# Proteins co-immunoprecipitated with anti-CRY1 from wild-type versus Cry1/2 knockout mouse liver nuclear extract at ZT0

Cryptochromes CRY1 and CRY2 are repressors in the mammalian circadian clock. Together with PER proteins and casein kinase 1 delta they inhibit the CLOCK–BMAL1 transcriptional activator. Liver nuclear extracts were taken at ZT0, the start of the light phase, from wild-type mice and from mice lacking both Cry1 and Cry2. Both extracts were immunoprecipitated with an anti-CRY1 antibody, and bound proteins were eluted with the antibody's peptide epitope.

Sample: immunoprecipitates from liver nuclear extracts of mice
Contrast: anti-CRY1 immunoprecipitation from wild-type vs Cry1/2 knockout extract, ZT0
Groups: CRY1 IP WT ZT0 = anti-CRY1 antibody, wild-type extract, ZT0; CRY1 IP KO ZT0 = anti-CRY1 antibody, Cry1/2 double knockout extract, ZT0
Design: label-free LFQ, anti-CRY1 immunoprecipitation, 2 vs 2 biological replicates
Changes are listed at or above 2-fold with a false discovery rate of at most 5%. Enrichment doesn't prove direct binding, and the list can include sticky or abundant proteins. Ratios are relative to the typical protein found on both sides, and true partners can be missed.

Of 32 proteins tested, 7 were enriched.

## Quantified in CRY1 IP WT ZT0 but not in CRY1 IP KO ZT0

| Symbol | Protein | Replicates detected |
| --- | --- | --- |
| Cry1 | Cryptochrome-1 | 2/2 |
| Clock | Circadian locomoter output cycles protein kaput | 2/2 |
| Bmal1 | Basic helix-loop-helix ARNT-like protein 1 | 2/2 |
| Per2 | Period circadian protein homolog 2 | 2/2 |
| Per1 | Period circadian protein homolog 1 | 2/2 |
| Cry2 | Cryptochrome-2 | 2/2 |
| Csnk1d | Casein kinase I isoform delta | 2/2 |

Core clock proteins distinguish the wild-type precipitates: CRY1, CRY2, PER1, PER2, CK1δ (Csnk1d), CLOCK and BMAL1. CRY2 is also missing from the double-knockout extract, so its recovery may reflect co-binding with CRY1 or some cross-reactivity of the antibody. CLOCK and BMAL1 may bind CRY1 outside the PER–CRY repressor complex.